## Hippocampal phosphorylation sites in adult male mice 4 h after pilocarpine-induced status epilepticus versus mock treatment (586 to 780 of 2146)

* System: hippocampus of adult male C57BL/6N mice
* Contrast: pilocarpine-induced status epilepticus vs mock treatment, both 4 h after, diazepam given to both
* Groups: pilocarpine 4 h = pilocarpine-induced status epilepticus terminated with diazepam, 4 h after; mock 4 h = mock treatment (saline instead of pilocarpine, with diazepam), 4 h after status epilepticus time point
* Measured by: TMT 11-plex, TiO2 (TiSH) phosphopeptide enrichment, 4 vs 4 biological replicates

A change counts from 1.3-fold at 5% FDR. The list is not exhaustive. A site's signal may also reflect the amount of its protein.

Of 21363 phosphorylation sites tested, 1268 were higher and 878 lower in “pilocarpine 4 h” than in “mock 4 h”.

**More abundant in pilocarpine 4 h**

| gene | site | accession | protein | factor |
| --- | --- | --- | --- | --- |
| Huwe1 | S3753 | Q7TMY8 | E3 ubiquitin-protein ligase HUWE1 | 1.9-fold |
| Dlgap3 | S404 | Q6PFD5 | Disks large-associated protein 3 | 1.9-fold |
| Zfr | S1054 | O88532 | Zinc finger RNA-binding protein | 1.9-fold |
| Map1a | S2162 | Q9QYR6 | Microtubule-associated protein 1A | 1.9-fold |
| Kalrn | T1188 | A2CG49 | Kalirin | 1.9-fold |
| Nptn | S382 | P97300 | Neuroplastin | 1.9-fold |
| Pabpn1 | S91 | Q8CCS6 | Polyadenylate-binding protein 2 | 1.9-fold |
| Paqr9 | S33 | Q6TCG2 | Membrane progesterone receptor epsilon | 1.9-fold |
| Ythdc1 | S54 | E9Q5K9 | YTH domain-containing protein 1 | 1.9-fold |
| Syngap1 | S1222 | F6SEU4 | Ras/Rap GTPase-activating protein SynGAP | 1.9-fold |
| Sun2 | S12 | Q8BJS4 | SUN domain-containing protein 2 | 1.9-fold |
| Gprin1 | S348 | Q3UNH4 | G protein-regulated inducer of neurite outgrowth 1 | 1.9-fold |
| Prrc2c | S102 | Q3TLH4 | Protein PRRC2C | 1.9-fold |
| Ptpn11 | Y542 | P35235 | Tyrosine-protein phosphatase non-receptor type 11 | 1.9-fold |
| Puf60 | S466 | Q3UEB3 | Poly(U)-binding-splicing factor PUF60 | 1.9-fold |
| Tmem87a | S475 | Q8BXN9 | Transmembrane protein 87A | 1.9-fold |
| Zfp36l1 | S54 | P23950 | mRNA decay activator protein ZFP36L1 | 1.9-fold |
| Akap5 | S68 | D3YVF0 | A-kinase anchor protein 5 | 1.9-fold |
| Map1b | S2291 | P14873 | Microtubule-associated protein 1B | 1.9-fold |
| Spen | S869 | Q62504 | Msx2-interacting protein | 1.9-fold |
| Wipf3 | T106 | P0C7L0 | WAS/WASL-interacting protein family member 3 | 1.9-fold |
| Acin1 | S1160 | Q9JIX8 | Apoptotic chromatin condensation inducer in the nucleus | 1.9-fold |
| Eef1g | S237 | Q9D8N0 | Elongation factor 1-gamma | 1.9-fold |
| Lmna | S404 | P48678 | Prelamin-A/C | 1.9-fold |
| Dbr1 | S520 | Q923B1 | Lariat debranching enzyme | 1.9-fold |
| Hnrnph3 | S298 | D3Z3N4 | Heterogeneous nuclear ribonucleoprotein H3 | 1.9-fold |
| Cit | S681 | P49025 | Citron Rho-interacting kinase | 1.9-fold |
| Map2 | S520 | P20357 | Microtubule-associated protein 2 | 1.9-fold |
| Cdc42bpb | S970 | Q7TT50 | Serine/threonine-protein kinase MRCK beta | 1.8-fold |
| Hspa4l | T593 | P48722 | Heat shock 70 kDa protein 4L | 1.8-fold |
| Errfi1 | S368 | Q99JZ7 | ERBB receptor feedback inhibitor 1 | 1.8-fold |
| Eef1b | S83 | O70251 | Elongation factor 1-beta | 1.8-fold |
| Chd4 | S1301 | Q6PDQ2 | Chromodomain-helicase-DNA-binding protein 4 | 1.8-fold |
| Cbx5 | S92 | Q61686 | Chromobox protein homolog 5 | 1.8-fold |
| Kifbp | S174 | Q6ZPU9 | KIF-binding protein | 1.8-fold |
| Acin1 | S382 | Q9JIX8 | Apoptotic chromatin condensation inducer in the nucleus | 1.8-fold |
| Rps6 | S240 | P62754 | Small ribosomal subunit protein eS6 | 1.8-fold |
| Zmynd11 | S403 | Q8R5C8 | Zinc finger MYND domain-containing protein 11 | 1.8-fold |
| Klhdc7a | S122 | A2APT9 | Kelch domain-containing protein 7A | 1.8-fold |
| Shank3 | S1188 | Q4ACU6 | SH3 and multiple ankyrin repeat domains protein 3 | 1.8-fold |
| Pakap | S964 | O54931 | A-kinase anchor protein 2 | 1.8-fold |
| Ssr3 | S11 | Q9DCF9 | Translocon-associated protein subunit gamma | 1.8-fold |
| Rasa3 | T831 | Q60790 | Ras GTPase-activating protein 3 | 1.8-fold |
| Rtn3 | S704 | Q9ES97 | Reticulon-3 | 1.8-fold |
| Cmpk1 | S180 | Q9DBP5 | UMP-CMP kinase | 1.8-fold |
| Kif1a | S912 | P33173 | Kinesin-like protein | 1.8-fold |
| Lmna | S406 | P48678 | Prelamin-A/C | 1.8-fold |
| Lmnb2 | S383 | P21619 | Lamin-B2 | 1.8-fold |
| Syvn1 | S608 | Q9DBY1 | E3 ubiquitin-protein ligase synoviolin | 1.8-fold |
| Marcks | S171 | P26645 | Myristoylated alanine-rich C-kinase substrate | 1.8-fold |
| Dlgap2 | S455 | Q8BJ42 | Disks large-associated protein 2 | 1.8-fold |
| Map1a | S611 | Q9QYR6 | Microtubule-associated protein 1A | 1.8-fold |
| Fam171a2 | S360 | A2A699 | Protein FAM171A2 | 1.8-fold |
| Hells | S133 | Q60848 | Lymphocyte-specific helicase | 1.8-fold |
| Iws1 | S667 | Q8C1D8 | Protein IWS1 homolog | 1.8-fold |
| Ptdss1 | S417 | Q99LH2 | Phosphatidylserine synthase 1 | 1.8-fold |
| Arhgap35 | S591 | Q91YM2 | Rho GTPase-activating protein 35 | 1.8-fold |
| Rlim | S194 | Q9WTV7 | E3 ubiquitin-protein ligase RLIM | 1.8-fold |
| Iws1 | S263 | Q8C1D8 | Protein IWS1 homolog | 1.8-fold |
| Map1a | S1316 | Q9QYR6 | Microtubule-associated protein 1A | 1.8-fold |
| Nos1 | S858 | Q9Z0J4 | Nitric oxide synthase, brain | 1.8-fold |
| Plekhg5 | T137 | Q66T02 | Pleckstrin homology domain-containing family G member 5 | 1.8-fold |
| Copa | S173 | Q8CIE6 | Coatomer subunit alpha | 1.8-fold |
| Epb41l2 | T584 | O70318 | Band 4.1-like protein 2 | 1.8-fold |
| Dync1h1 | T4367 | Q9JHU4 | Cytoplasmic dynein 1 heavy chain 1 | 1.8-fold |
| Cntnap1 | S1382 | O54991 | Contactin-associated protein 1 | 1.8-fold |
| Map2 | S938 | P20357 | Microtubule-associated protein 2 | 1.8-fold |
| Als2 | T9 | Q920R0 | Alsin | 1.8-fold |
| Nono | T452 | Q99K48 | Non-POU domain-containing octamer-binding protein | 1.8-fold |
| Uckl1 | S63 | Q91YL3 | Uridine-cytidine kinase-like 1 | 1.8-fold |
| Ank2 | S1548 | Q8C8R3 | Ankyrin-2 | 1.8-fold |
| Actb | S52 | P60710 | Actin, cytoplasmic 1 | 1.8-fold |
| Rpl30 | S16 | P62889 | Large ribosomal subunit protein eL30 | 1.8-fold |
| Fosl2 | S200 | P47930 | Fos-related antigen 2 | 1.8-fold |
| Pcdh8 | S798 | Q7TSK3 | Protocadherin-8 | 1.8-fold |
| Eif4b | S425 | Q8BGD9 | Eukaryotic translation initiation factor 4B | 1.8-fold |
| Map1a | T1181 | Q9QYR6 | Microtubule-associated protein 1A | 1.8-fold |
| Ubp1 | S54 | Q811S7 | Upstream-binding protein 1 | 1.8-fold |
| Zdhhc5 | S587 | Q8VDZ4 | Palmitoyltransferase ZDHHC5 | 1.8-fold |
| Arhgef26 | S168 | D3YYY8 | Rho guanine nucleotide exchange factor 26 | 1.8-fold |
| Taok2 | S663 | Q6ZQ29 | Serine/threonine-protein kinase TAO2 | 1.8-fold |
| Dlgap2 | S456 | Q8BJ42 | Disks large-associated protein 2 | 1.8-fold |
| Champ1 | S497 | Q8K327 | Chromosome alignment-maintaining phosphoprotein 1 | 1.8-fold |
| Shank3 | S1163 | Q4ACU6 | SH3 and multiple ankyrin repeat domains protein 3 | 1.8-fold |
| Hnrnpa1 | S285 | P49312 | Heterogeneous nuclear ribonucleoprotein A1 | 1.8-fold |
| Mapk3 | T203 | Q63844 | Mitogen-activated protein kinase 3 | 1.8-fold |
| Ing5 | S148 | Q9D8Y8 | Inhibitor of growth protein 5 | 1.8-fold |
| Mllt4 | S424 | E9Q9C3 | Afadin | 1.7-fold |
| Lmnb1 | T21 | P14733 | Lamin-B1 | 1.7-fold |
| Akap13 | T487 | E9Q394 | A-kinase anchor protein 13 | 1.7-fold |
| Nup188 | S1719 | Q6ZQH8 | Nucleoporin NUP188 | 1.7-fold |
| Basp1 | S92 | Q91XV3 | Brain acid soluble protein 1 | 1.7-fold |
| Hcfc1 | S666 | Q61191 | Host cell factor 1 | 1.7-fold |
| Camk4 | S353 | P08414 | Calcium/calmodulin-dependent protein kinase type IV | 1.7-fold |
| Dpy19l3 | S21 | Q71B07 | Protein C-mannosyl-transferase DPY19L3 | 1.7-fold |
| Lmna | T19 | P48678 | Prelamin-A/C | 1.7-fold |
| Fryl | S2273 | F8VQ05 | FRY like transcription coactivator | 1.7-fold |

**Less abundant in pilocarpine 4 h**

| gene | residue | accession | protein name | factor |
| --- | --- | --- | --- | --- |
| Map2 | S1444 | P20357 | Microtubule-associated protein 2 | 1.5-fold |
| Bcl11b | S482 | Q99PV8 | B-cell lymphoma/leukemia 11B | 1.5-fold |
| Mta1 | S639 | Q8K4B0 | Metastasis-associated protein MTA1 | 1.5-fold |
| Brf1 | S358 | Q8CFK2 | Transcription factor IIIB 90 kDa subunit | 1.5-fold |
| Eif4b | S219 | Q8BGD9 | Eukaryotic translation initiation factor 4B | 1.5-fold |
| Mkl2 | S175 | Q5DTZ3 | MKL/myocardin-like protein 2 | 1.5-fold |
| Gpr22 | S418 | Q8BZL4 | Probable G-protein coupled receptor 22 | 1.5-fold |
| Syngap1 | Y34 | F6SEU4 | Ras/Rap GTPase-activating protein SynGAP | 1.5-fold |
| Cul4b | S125 | A2A432 | Cullin-4B | 1.5-fold |
| Srrt | S26 | Q99MR6 | Serrate RNA effector molecule homolog | 1.5-fold |
| Hivep2 | S2415 | Q3UHF7 | Transcription factor HIVEP2 | 1.5-fold |
| Fry | S1583 | E9Q8I9 | Protein furry homolog | 1.5-fold |
| Lppr4 | S627 | A0A0G2JGY9 | Lipid phosphate phosphatase-related protein type 4 | 1.5-fold |
| Dlgap2 | S1012 | Q8BJ42 | Disks large-associated protein 2 | 1.5-fold |
| Chd4 | S1524 | Q6PDQ2 | Chromodomain-helicase-DNA-binding protein 4 | 1.5-fold |
| Sgk3 | S126 | Q9ERE3 | Serine/threonine-protein kinase Sgk3 | 1.5-fold |
| Sgk3 | S129 | Q9ERE3 | Serine/threonine-protein kinase Sgk3 | 1.5-fold |
| Kiaa0513 | S319 | Q8R0A7 | Uncharacterized protein KIAA0513 | 1.5-fold |
| Kctd8 | S429 | Q50H33 | BTB/POZ domain-containing protein KCTD8 | 1.5-fold |
| Chgb | S229 | P16014 | Secretogranin-1 | 1.5-fold |
| Rapgef2 | S1315 | Q8CHG7 | Rap guanine nucleotide exchange factor 2 | 1.5-fold |
| Nmt1 | S47 | O70310 | Glycylpeptide N-tetradecanoyltransferase 1 | 1.5-fold |
| Fam131a | S50 | Q8BWU3 | Protein FAM131A | 1.5-fold |
| Tut7 | S1468 | Q5BLK4 | Terminal uridylyltransferase 7 | 1.5-fold |
| Sybu | S54 | Q8BHS8 | Syntabulin | 1.5-fold |
| Cck | S85 | P09240 | Cholecystokinin | 1.5-fold |
| Gprin1 | S440 | Q3UNH4 | G protein-regulated inducer of neurite outgrowth 1 | 1.5-fold |
| Srgap3 | S954 | Q812A2 | SLIT-ROBO Rho GTPase-activating protein 3 | 1.5-fold |
| Dagla | T1025 | Q6WQJ1 | Diacylglycerol lipase-alpha | 1.5-fold |
| Cbarp | T593 | Q66L44 | Voltage-dependent calcium channel beta subunit-associated regulatory protein | 1.5-fold |
| Gpr162 | S222 | Q3UN16 | Probable G-protein coupled receptor 162 | 1.5-fold |
| Fgd4 | S61 | Q91ZT5 | FYVE, RhoGEF and PH domain-containing protein 4 | 1.5-fold |
| Pakap | S191 | O54931 | Paralemmin A kinase anchor protein | 1.5-fold |
| Chgb | S378 | P16014 | Secretogranin-1 | 1.5-fold |
| Mta2 | S435 | Q9R190 | Metastasis-associated protein MTA2 | 1.5-fold |
| Ppm1e | S722 | Q80TL0 | Protein phosphatase 1E | 1.5-fold |
| Nup214 | S1139 | Q80U93 | Nuclear pore complex protein Nup214 | 1.5-fold |
| Zc3h8 | S177 | Q9JJ48 | Zinc finger CCCH domain-containing protein 8 | 1.5-fold |
| Dlg2 | Y58 | Q91XM9 | Disks large homolog 2 | 1.5-fold |
| Tbkbp1 | S336 | A2A9T0 | TANK-binding kinase 1-binding protein 1 | 1.5-fold |
| Stxbp5l | S822 | Q5DQR4 | Syntaxin-binding protein 5-like | 1.5-fold |
| Zbtb20 | S353 | Q8K0L9 | Zinc finger and BTB domain-containing protein 20 | 1.5-fold |
| Arhgap20 | S761 | Q6IFT4 | Rho GTPase-activating protein 20 | 1.5-fold |
| Eif3a | T574 | P23116 | Eukaryotic translation initiation factor 3 subunit A | 1.5-fold |
| Dlgap1 | S169 | Q9D415 | Disks large-associated protein 1 | 1.5-fold |
| Chrm3 | S472 | Q9ERZ3 | Muscarinic acetylcholine receptor M3 | 1.5-fold |
| Hivep3 | S1404 | A2A884 | Transcription factor HIVEP3 | 1.5-fold |
| Zcchc8 | S429 | Q9CYA6 | Zinc finger CCHC domain-containing protein 8 | 1.5-fold |
| Rbm6 | S316 | S4R1W5 | RNA binding motif protein 6 | 1.5-fold |
| Sugp2 | S686 | Q8CH09 | SURP and G-patch domain-containing protein 2 | 1.5-fold |
| Hivep2 | S41 | Q3UHF7 | Transcription factor HIVEP2 | 1.5-fold |
| Otud7a | S731 | Q8R554 | OTU domain-containing protein 7A | 1.5-fold |
| Tnik | S512 | P83510 | Traf2 and NCK-interacting protein kinase | 1.5-fold |
| Grm5 | S860 | Q3UVX5 | Metabotropic glutamate receptor 5 | 1.5-fold |
| Phrf1 | S622 | A6H619 | PHD and RING finger domain-containing protein 1 | 1.5-fold |
| Camkv | T446 | Q3UHL1 | CaM kinase-like vesicle-associated protein | 1.5-fold |
| Znf280c | S528 | Q6P3Y5 | Zinc finger protein 280C | 1.5-fold |
| Atxn2 | S783 | O70305 | Ataxin-2 | 1.5-fold |
| Rps2 | S281 | P25444 | Small ribosomal subunit protein uS5 | 1.5-fold |
| Plch2 | S1001 | A2AP18 | 1-phosphatidylinositol 4,5-bisphosphate phosphodiesterase eta-2 | 1.5-fold |
| Dlgap2 | T743 | Q8BJ42 | Disks large-associated protein 2 | 1.5-fold |
| Arhgdia | S47 | Q99PT1 | Rho GDP-dissociation inhibitor 1 | 1.5-fold |
| Unc79 | S1255 | Q0KK59 | Protein unc-79 homolog | 1.5-fold |
| Elfn1 | S460 | Q8C8T7 | Protein ELFN1 | 1.5-fold |
| Clip1 | S192 | Q922J3 | CAP-Gly domain-containing linker protein 1 | 1.5-fold |
| Btaf1 | S223 | E9QAE3 | B-TFIID TATA-box binding protein associated factor 1 | 1.5-fold |
| Ptprn2 | S678 | P80560 | Receptor-type tyrosine-protein phosphatase N2 | 1.5-fold |
| Ngef | S678 | Q8CHT1 | Ephexin-1 | 1.5-fold |
| Add2 | S678 | Q9QYB8 | Beta-adducin | 1.5-fold |
| Prr36 | S147 | E9PV26 | Proline rich 36 | 1.5-fold |
| Rictor | S1591 | Q6QI06 | Rapamycin-insensitive companion of mTOR | 1.5-fold |
| Cdc42bpa | T1712 | Q3UU96 | Non-specific serine/threonine protein kinase | 1.5-fold |
| Iqgap2 | T1349 | Q3UQ44 | Ras GTPase-activating-like protein IQGAP2 | 1.5-fold |
| Sugp2 | S206 | Q8CH09 | SURP and G-patch domain-containing protein 2 | 1.5-fold |
| Stmn3 | S53 | O70166 | Stathmin-3 | 1.5-fold |
| Exosc9 | T416 | Q9JHI7 | Exosome complex component RRP45 | 1.5-fold |
| Gria1 | T858 | P23818 | Glutamate receptor 1 | 1.5-fold |
| Syngap1 | S788 | F6SEU4 | Ras/Rap GTPase-activating protein SynGAP | 1.5-fold |
| Stam | S156 | P70297 | Signal transducing adapter molecule 1 | 1.5-fold |
| Iqsec2 | S734 | Q5DU25 | IQ motif and SEC7 domain-containing protein 2 | 1.5-fold |
| Twf2 | S167 | Q9Z0P5 | Twinfilin-2 | 1.5-fold |
| Plch2 | S1003 | A2AP18 | 1-phosphatidylinositol 4,5-bisphosphate phosphodiesterase eta-2 | 1.5-fold |
| Chgb | S318 | P16014 | Secretogranin-1 | 1.5-fold |
| Aard | S55 and/or S56 | Q811W1 | Alanine- and arginine-rich domain-containing protein | 1.5-fold |
| Cog1 | S959 | Q9Z160 | Conserved oligomeric Golgi complex subunit 1 | 1.5-fold |
| Ank2 | S3192 | Q8C8R3 | Ankyrin-2 | 1.5-fold |
| Gpm6a | S270 | P35802 | Neuronal membrane glycoprotein M6-a | 1.5-fold |
| Ranbp2 | S781 | Q9ERU9 | E3 SUMO-protein ligase RanBP2 | 1.5-fold |
| Atxn2l | S342 | Q7TQH0 | Ataxin-2-like protein | 1.5-fold |
| Sypl2 | S6 | O89104 | Synaptophysin-like protein 2 | 1.5-fold |
| Lrrc8a | S217 | Q80WG5 | Volume-regulated anion channel subunit LRRC8A | 1.5-fold |
| Ahdc1 | S1180 | Q6PAL7 | Transcription factor Gibbin | 1.5-fold |
| Dlgap2 | S574 | Q8BJ42 | Disks large-associated protein 2 | 1.5-fold |
| Fbrsl1 | T823 | A0A0G2JDI2 | Fibrosin-like 1 | 1.5-fold |
| Fam13b | S696 | Q8K2H3 | Protein FAM13B | 1.5-fold |
| Elfn2 | T493 | Q68FM6 | Protein phosphatase 1 regulatory subunit 29 | 1.5-fold |
| Wdr7 | S658 | Q920I9 | WD repeat-containing protein 7 | 1.5-fold |
| Zfpm1 | S286 | O35615 | Zinc finger protein ZFPM1 | 1.5-fold |